Title: Protein content of cultured human coronary artery endothelial cells (1 to 298 of 2087)

Primary endothelial cells from human coronary arteries, drawn from several donors, were grown in culture. They were given either no X-rays or a single 10 Gy dose, which drives cells into senescence, and were treated with or without 10 nM rapamycin for five days before harvest on day 7. Rapamycin inhibits mTOR complex 1, a central regulator of growth and protein synthesis whose inhibition can delay senescence. This page pools all of these conditions to describe what the cells contain overall.

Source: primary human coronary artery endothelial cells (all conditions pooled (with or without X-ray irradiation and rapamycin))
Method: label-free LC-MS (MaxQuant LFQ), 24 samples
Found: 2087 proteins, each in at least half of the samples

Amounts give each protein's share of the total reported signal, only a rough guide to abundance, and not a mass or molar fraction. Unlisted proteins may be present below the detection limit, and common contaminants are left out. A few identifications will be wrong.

Rank	Gene	Description	Share (%)
1	ACTG1	Actin, cytoplasmic 2	4.5
2	VIM	Vimentin	3.6
3	ACTC1/ACTG2/ACTA2	Actin, alpha cardiac muscle 1	2.4
4	GAPDH	Glyceraldehyde-3-phosphate dehydrogenase	2.2
5	ANXA2/ANXA2P2	Annexin A2	1.2
6	TPM2	Beta tropomyosin isoform	1
7	MYH9	Myosin-9	1
8	SERPINH1	Serpin H1	0.97
9	TUBB	Tubulin beta chain	0.94
10	TXNDC5	Thioredoxin domain-containing protein 5	0.94
11	EEF1A1/EEF1A1P5	Elongation factor 1-alpha 1	0.89
12	LMNA	Prelamin-A/C	0.88
13	MDH2	Malate dehydrogenase, mitochondrial	0.77
14	LGALS1	Galectin-1	0.67
15	YWHAE	14-3-3 protein epsilon	0.67
16	TPM4	Tropomyosin alpha-4 chain	0.67
17	MYL6	Myosin light chain 6	0.66
18	TUBA1A/TUBA3D/TUBA3C	Tubulin alpha-1A chain	0.62
19	H2BC21/H2BC3/H2BC17/…	Histone H2B type 2-E	0.6
20	MYL12B	Myosin regulatory light chain 12B	0.59
21	HSP90AB1	Heat shock protein HSP 90-beta	0.59
22	P4HB	Protein disulfide-isomerase	0.59
23	H2AC6/H2AC25/H2AC4/…	Histone H2A type 1-C	0.58
24	CFL1	Cofilin-1	0.57
25	HSPA5	Endoplasmic reticulum chaperone BiP	0.56
26	RPS27A	Ubiquitin-ribosomal protein eS31 fusion protein	0.55
27	PFN1	Profilin-1	0.54
28	HSP90B1	Endoplasmin	0.54
29	TAGLN2	Transgelin-2	0.52
30	HSPB1	Heat shock protein beta-1	0.51
31	PKM	Pyruvate kinase PKM	0.51
32	GSTP1	Glutathione S-transferase P	0.48
33	ENO1	Alpha-enolase	0.47
34	PDIA3	Protein disulfide-isomerase A3	0.47
35	ANXA1	Annexin A1	0.45
36	CALR	Calreticulin	0.44
37	ACTN4	Alpha-actinin-4	0.43
38	YWHAZ	14-3-3 protein zeta/delta	0.42
39	HSPA8	Heat shock cognate 71 kDa protein	0.42
40	MSN	Moesin	0.41
41	ALDOA	Fructose-bisphosphate aldolase A	0.4
42	PPIA	Peptidyl-prolyl cis-trans isomerase A	0.4
43	ACTN1	Alpha-actinin-1	0.39
44	ANXA5	Annexin A5	0.39
45	PDIA6	Protein disulfide-isomerase A6	0.39
46	MIF	Macrophage migration inhibitory factor	0.38
47	VCP	Transitional endoplasmic reticulum ATPase	0.36
48	TPM3	Tropomyosin 3	0.36
49	RCN1	Reticulocalbin-1	0.35
50	LDHA	L-lactate dehydrogenase A chain	0.35
51	GANAB	Neutral alpha-glucosidase AB	0.34
52	CTSB	Cathepsin B	0.34
53	AHNAK	Neuroblast differentiation-associated protein AHNAK	0.32
54	PRDX1	Peroxiredoxin-1	0.31
55	RPLP2	Large ribosomal subunit protein P2	0.3
56	ATP5F1A	ATP synthase F(1) complex subunit alpha, mitochondrial	0.29
57	FLNA	Filamin-A	0.29
58	KRT18	Keratin, type I cytoskeletal 18	0.28
59	YWHAQ	14-3-3 protein theta	0.27
60	CAVIN1	Caveolae-associated protein 1	0.27
61	PGK1	Phosphoglycerate kinase 1	0.27
62	CALU	Calumenin	0.26
63	NPM1	Nucleophosmin	0.25
64	DPYSL2	Dihydropyrimidinase-related protein 2	0.25
65	PPIB	Peptidyl-prolyl cis-trans isomerase B	0.24
66	TALDO1	Transaldolase	0.24
67	HSPD1	60 kDa heat shock protein, mitochondrial	0.24
68	EEF1B2	Elongation factor 1-beta	0.24
69	TPI1	Triosephosphate isomerase	0.24
70	TXN	Thioredoxin	0.23
71	FLNB	Filamin-B	0.23
72	LRRC59	Leucine-rich repeat-containing protein 59	0.22
73	RPS12	Small ribosomal subunit protein eS12	0.22
74	ATP5F1B	ATP synthase F(1) complex subunit beta, mitochondrial	0.22
75	HNRNPA2B1	Heterogeneous nuclear ribonucleoproteins A2/B1	0.21
76	WDR1	WD repeat-containing protein 1	0.21
77	CLTC	Clathrin heavy chain 1	0.21
78	CALM3/CALM2/CALM1	Calmodulin-3	0.21
79	CAP1	Adenylyl cyclase-associated protein 1	0.2
80	YWHAB	14-3-3 protein beta/alpha	0.2
81	ARHGDIB	Rho GDP-dissociation inhibitor 2	0.2
82	KRT7	Keratin, type II cytoskeletal 7	0.19
83	NME2/NME2P1	Nucleoside diphosphate kinase B	0.19
84	CD9	CD9 antigen	0.19
85	PLS3	Plastin-3	0.19
86	SET/SETSIP	Protein SET	0.19
87	MYH14	Myosin-14	0.19
88	RPS28	Small ribosomal subunit protein eS28	0.18
89	HSPE1-MOB4	10 kDa heat shock protein, mitochondrial	0.18
90	SH3BGRL3	SH3 domain-binding glutamic acid-rich-like protein 3	0.18
91	TLN1	Talin-1	0.18
92	HNRNPA3	Heterogeneous nuclear ribonucleoprotein A3	0.18
93	HNRNPK	Heterogeneous nuclear ribonucleoprotein K	0.17
94	HSP90AA1	Heat shock protein HSP 90-alpha	0.17
95	PRDX5	Peroxiredoxin-5, mitochondrial	0.17
96	CS	Citrate synthase, mitochondrial	0.17
97	PLEC	Plectin	0.17
98	LAMP1	Lysosome-associated membrane glycoprotein 1	0.17
99	EEF2	Elongation factor 2	0.17
100	VWF	von Willebrand factor	0.17
101	TKT	Transketolase	0.16
102	PRKCSH	Glucosidase 2 subunit beta	0.16
103	NUTF2	Nuclear transport factor 2	0.16
104	RPSA/RPSA2	Small ribosomal subunit protein uS2	0.16
105	EEF1D	Elongation factor 1-delta	0.16
106	PPP2R1A	Serine/threonine-protein phosphatase 2A 65 kDa regulatory subunit A alpha isoform	0.16
107	PRCP	Lysosomal Pro-X carboxypeptidase	0.16
108	COMT	Catechol O-methyltransferase	0.16
109	LDHB	L-lactate dehydrogenase B chain	0.16
110	HNRNPA1/HNRNPA1L2/HNRNPA1L3	Heterogeneous nuclear ribonucleoprotein A1	0.16
111	RPS11	Small ribosomal subunit protein uS17	0.16
112	PSAP	Prosaposin	0.15
113	PFKP	ATP-dependent 6-phosphofructokinase, platelet type	0.15
114	ITGB1	Integrin beta-1	0.15
115	TGM2	Protein-glutamine gamma-glutamyltransferase 2	0.15
116	RPLP1	Large ribosomal subunit protein P1	0.15
117	TPP1	Tripeptidyl-peptidase 1	0.15
118	RPL7	Large ribosomal subunit protein uL30	0.15
119	HSPE1	10 kDa heat shock protein, mitochondrial	0.15
120	TUBB6	Tubulin beta-6 chain	0.15
121	HSPA9	Stress-70 protein, mitochondrial	0.15
122	EEF1G	Elongation factor 1-gamma	0.15
123	YWHAH	14-3-3 protein eta	0.14
124	VCL	Vinculin	0.14
125	RPL4	Large ribosomal subunit protein uL4	0.14
126	EIF5A/EIF5AL1	Eukaryotic translation initiation factor 5A-1	0.14
127	RPS13	Small ribosomal subunit protein uS15	0.14
128	CLIC1	Chloride intracellular channel protein 1	0.14
129	SERPINE1	Plasminogen activator inhibitor 1	0.14
130	EIF4A1	Eukaryotic initiation factor 4A-I	0.14
131	PGD	6-phosphogluconate dehydrogenase, decarboxylating	0.14
132	PDIA4	Protein disulfide-isomerase A4	0.14
133	RPL22	Large ribosomal subunit protein eL22	0.13
134	RPS3A	Small ribosomal subunit protein eS1	0.13
135	MYO1C	Unconventional myosin-Ic	0.13
136	IQGAP1	Ras GTPase-activating-like protein IQGAP1	0.13
137	YWHAG	14-3-3 protein gamma	0.13
138	PLOD2	Procollagen-lysine,2-oxoglutarate 5-dioxygenase 2	0.13
139	CTSD	Cathepsin D	0.13
140	RPL3	Large ribosomal subunit protein uL3	0.13
141	S100A11	Protein S100-A11	0.13
142	ARHGDIA	Rho GDP-dissociation inhibitor 1	0.13
143	HADHA	Trifunctional enzyme subunit alpha, mitochondrial	0.13
144	GDI2	Rab GDP dissociation inhibitor beta	0.13
145	RPLP0/RPLP0P6	Large ribosomal subunit protein uL10	0.13
146	TUBA1B	Tubulin alpha-1B chain	0.13
147	ACTR3	Actin-related protein 3	0.13
148	RPL17	Large ribosomal subunit protein uL22	0.13
149	RCN3	Reticulocalbin-3	0.12
150	RAN	GTP-binding nuclear protein Ran	0.12
151	MVP	Major vault protein	0.12
152	SPTAN1	Spectrin alpha chain, non-erythrocytic 1	0.12
153	RPL30	Large ribosomal subunit protein eL30	0.12
154	RPL12	Large ribosomal subunit protein uL11	0.12
155	CKAP4	Cytoskeleton-associated protein 4	0.12
156	RPS8	Small ribosomal subunit protein eS8	0.12
157	HNRNPC	Heterogeneous nuclear ribonucleoprotein C	0.12
158	RPL10	Large ribosomal subunit protein uL16	0.12
159	RPL10A	Large ribosomal subunit protein uL1	0.12
160	RPS7	Small ribosomal subunit protein eS7	0.12
161	RPL18	Large ribosomal subunit protein eL18	0.12
162	CANX	Calnexin	0.12
163	HNRNPU	Heterogeneous nuclear ribonucleoprotein U	0.12
164	HNRNPD	Heterogeneous nuclear ribonucleoprotein D0	0.11
165	TUBB4B	Tubulin beta-4B chain	0.11
166	ALDOC	Fructose-bisphosphate aldolase C	0.11
167	PARK7	Parkinson disease protein 7	0.11
168	PNP	Purine nucleoside phosphorylase	0.11
169	H4C1	Histone H4	0.11
170	DECR1	2,4-dienoyl-CoA reductase [(3E)-enoyl-CoA-producing], mitochondrial	0.11
171	WARS1	Tryptophan--tRNA ligase, cytoplasmic	0.11
172	RACK1	Small ribosomal subunit protein RACK1	0.11
173	PRDX2	Peroxiredoxin-2	0.11
174	RPS2	Small ribosomal subunit protein uS5	0.11
175	TAGLN	Transgelin	0.11
176	ERP44	Endoplasmic reticulum resident protein 44	0.11
177	DDX39B	Spliceosome RNA helicase DDX39B	0.11
178	NCL	Nucleolin	0.11
179	ACADVL	Very long-chain specific acyl-CoA dehydrogenase, mitochondrial	0.11
180	PEA15	Astrocytic phosphoprotein PEA-15	0.1
181	ANP32A	Acidic leucine-rich nuclear phosphoprotein 32 family member A	0.1
182	PRDX3	Thioredoxin-dependent peroxide reductase, mitochondrial	0.1
183	PTBP1	Polypyrimidine tract-binding protein 1	0.1
184	CCT3	T-complex protein 1 subunit gamma	0.1
185	RPS16	Small ribosomal subunit protein uS9	0.1
186	NES	Nestin	0.1
187	RNH1	Ribonuclease inhibitor	0.1
188	TUFM	Elongation factor Tu, mitochondrial	0.1
189	CCT2	T-complex protein 1 subunit beta	0.098
190	PSMA6	Proteasome subunit alpha type-6	0.098
191	CRIP2	Cysteine-rich protein 2	0.098
192	CALD1	Caldesmon	0.098
193	PRDX6	Peroxiredoxin-6	0.097
194	MCAM	Cell surface glycoprotein MUC18	0.096
195	CLIC4	Chloride intracellular channel protein 4	0.096
196	CAVIN2	Caveolae-associated protein 2	0.095
197	STIP1	Stress-induced-phosphoprotein 1	0.093
198	FKBP1A	Peptidyl-prolyl cis-trans isomerase FKBP1A	0.093
199	CSRP1	Cysteine and glycine-rich protein 1	0.093
200	PPP1CA	Serine/threonine-protein phosphatase PP1-alpha catalytic subunit	0.092
201	VAT1	Synaptic vesicle membrane protein VAT-1 homolog	0.091
202	EHD2	EH domain-containing protein 2	0.091
203	RPS14	Small ribosomal subunit protein uS11	0.091
204	CTSZ	Cathepsin Z	0.091
205	ETFA	Electron transfer flavoprotein subunit alpha, mitochondrial	0.091
206	DBN1	Drebrin	0.091
207	ARPC2	Actin-related protein 2/3 complex subunit 2	0.09
208	TPD52L2	Tumor protein D54	0.09
209	NAMPT	Nicotinamide phosphoribosyltransferase	0.09
210	PDLIM1	PDZ and LIM domain protein 1	0.089
211	CAPZA2	F-actin-capping protein subunit alpha-2	0.089
212	AK1	Adenylate kinase isoenzyme 1	0.089
213	RPL21	Large ribosomal subunit protein eL21	0.089
214	PSMA7	Proteasome subunit alpha type-7	0.088
215	RAB1A	Ras-related protein Rab-1A	0.088
216	HYOU1	Hypoxia up-regulated protein 1	0.088
217	PEBP1	Phosphatidylethanolamine-binding protein 1	0.088
218	CAPN2	Calpain-2 catalytic subunit	0.088
219	UBA1	Ubiquitin-like modifier-activating enzyme 1	0.087
220	CSTB	Cystatin-B	0.086
221	GPI	Glucose-6-phosphate isomerase	0.086
222	FSCN1	Fascin	0.086
223	RPS3	Small ribosomal subunit protein uS3	0.086
224	SPTBN1	Spectrin beta chain, non-erythrocytic 1	0.085
225	TXNRD1	Thioredoxin reductase 1, cytoplasmic	0.085
226	NAP1L1	Nucleosome assembly protein 1-like 1	0.085
227	TUBB3	Tubulin beta-3 chain	0.084
228	FLNC	Filamin-C	0.082
229	S100A13	Protein S100-A13	0.082
230	DYNC1H1	Cytoplasmic dynein 1 heavy chain 1	0.082
231	RPL13	Large ribosomal subunit protein eL13	0.082
232	IDH2	Isocitrate dehydrogenase [NADP], mitochondrial	0.081
233	CNPY2	Canopy FGF signaling regulator 2	0.081
234	S100A10	Protein S100-A10	0.08
235	RPL14	Large ribosomal subunit protein eL14	0.08
236	RPL11	Large ribosomal subunit protein uL5	0.079
237	CCT4	T-complex protein 1 subunit delta	0.079
238	RPL27A	Large ribosomal subunit protein uL15	0.079
239	EHD1	EH domain-containing protein 1	0.078
240	RPL8	Large ribosomal subunit protein uL2	0.078
241	ECHS1	Enoyl-CoA hydratase, mitochondrial	0.078
242	PSMA5	Proteasome subunit alpha type-5	0.078
243	CYB5R3	NADH-cytochrome b5 reductase 3	0.078
244	RPS10	Small ribosomal subunit protein eS10	0.076
245	PGAM1	Phosphoglycerate mutase 1	0.076
246	ACAT1	Acetyl-CoA acetyltransferase, mitochondrial	0.075
247	CAV1	Caveolin-1	0.075
248	HEXB	Beta-hexosaminidase subunit beta	0.075
249	SYNCRIP	Heterogeneous nuclear ribonucleoprotein Q	0.075
250	RPS25	Small ribosomal subunit protein eS25	0.075
251	CAPZB	F-actin-capping protein subunit beta	0.075
252	CNN2	Calponin-2	0.075
253	RPL23A	Large ribosomal subunit protein uL23	0.074
254	RPL7A	Large ribosomal subunit protein eL8	0.074
255	RPL5	Large ribosomal subunit protein uL18	0.074
256	RPL9	Large ribosomal subunit protein uL6	0.074
257	RPL23	Large ribosomal subunit protein uL14	0.074
258	RPS17	Small ribosomal subunit protein eS17	0.074
259	ACLY	ATP-citrate synthase	0.073
260	HNRNPL	Heterogeneous nuclear ribonucleoprotein L	0.073
261	VDAC1	Non-selective voltage-gated ion channel VDAC1	0.073
262	XRCC6	X-ray repair cross-complementing protein 6	0.072
263	PSMA2	Proteasome subunit alpha type-2	0.072
264	RPN1	Dolichyl-diphosphooligosaccharide--protein glycosyltransferase subunit 1	0.071
265	ILF2	Interleukin enhancer-binding factor 2	0.071
266	GLUD1/GLUD2	Glutamate dehydrogenase 1, mitochondrial	0.071
267	SERBP1	SERPINE1 mRNA-binding protein 1	0.071
268	B2M	Beta-2-microglobulin	0.07
269	PSMB1	Proteasome subunit beta type-1	0.07
270	MACROH2A1	Core histone macro-H2A.1	0.07
271	RPL6	Large ribosomal subunit protein eL6	0.07
272	APMAP	Adipocyte plasma membrane-associated protein	0.069
273	COPG1	Coatomer subunit gamma-1	0.069
274	CD44	CD44 antigen	0.069
275	RPS6	Small ribosomal subunit protein eS6	0.069
276	KHDRBS1	KH domain-containing, RNA-binding, signal transduction-associated protein 1	0.068
277	ITGAV	Integrin alpha-V	0.068
278	PLOD1	Procollagen-lysine,2-oxoglutarate 5-dioxygenase 1	0.068
279	CCT8	T-complex protein 1 subunit theta	0.068
280	PSMA4	Proteasome subunit alpha type-4	0.067
281	C1QBP	Complement component 1 Q subcomponent-binding protein, mitochondrial	0.067
282	GNAI2	Guanine nucleotide-binding protein G(i) subunit alpha-2	0.067
283	RRBP1	Ribosome-binding protein 1	0.067
284	CCT6A	T-complex protein 1 subunit zeta	0.066
285	PSMB6	Proteasome subunit beta type-6	0.066
286	MYDGF	Myeloid-derived growth factor	0.065
287	CTNNA1	Catenin alpha-1	0.065
288	HADHB	Trifunctional enzyme subunit beta, mitochondrial	0.065
289	UGGT1	UDP-glucose:glycoprotein glucosyltransferase 1	0.065
290	DDX1	ATP-dependent RNA helicase DDX1	0.064
291	SLC25A3	Solute carrier family 25 member 3	0.064
292	GSN	Gelsolin	0.064
293	DCTN2	Dynactin subunit 2	0.064
294	ARPC4	Actin-related protein 2/3 complex subunit 4	0.064
295	RPS5	Small ribosomal subunit protein uS7	0.064
296	SEPTIN2	Septin-2	0.064
297	SEPTIN7	Septin-7	0.064
298	PAFAH1B2	Platelet-activating factor acetylhydrolase IB subunit alpha2	0.063

Cytoskeletal proteins lead the list: cytoplasmic actin, vimentin, non-muscle myosin-9, tropomyosins and cofilin, as expected of flat, spread cells in culture. Endoplasmic reticulum chaperones and folding enzymes are also prominent, including serpin H1 (a collagen chaperone), BiP, endoplasmin, calreticulin and several protein disulfide-isomerases, pointing to strong secretory activity. The entry for alpha cardiac and smooth muscle actin shares most of its peptides with cytoplasmic actins, so its rank may not reflect true muscle actin levels.